## Lzts3 – Leucine zipper putative tumor suppressor 3, Rattus norvegicus [Q8K1Q4]

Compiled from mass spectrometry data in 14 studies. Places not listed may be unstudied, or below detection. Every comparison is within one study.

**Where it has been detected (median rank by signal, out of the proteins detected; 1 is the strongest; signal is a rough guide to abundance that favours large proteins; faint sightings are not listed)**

medial prefrontal cortex | rank 1800 of 4500 (1 study)
hippocampus | rank 2600 of 6800 (4 studies, 2400 to 3900)
frontal cortex | rank 2700 of 6700 (1 study)
kidney | rank 3200 of 7300 (3 studies, 3200 to 3700)
nucleus accumbens | rank 2900 of 5900 (2 studies)
lateral septum | rank 2300 of 3800 (1 study)
kidney tubules | rank 3300 of 5900 (1 study)

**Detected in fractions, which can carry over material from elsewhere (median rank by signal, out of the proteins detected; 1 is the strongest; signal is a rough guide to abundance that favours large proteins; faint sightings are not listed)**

kidney, mitochondria | rank 230 of 810 (1 study)

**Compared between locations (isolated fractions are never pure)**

Rattus norvegicus INS-1E cells | nucleus vs total lysate | 11× higher (n=3)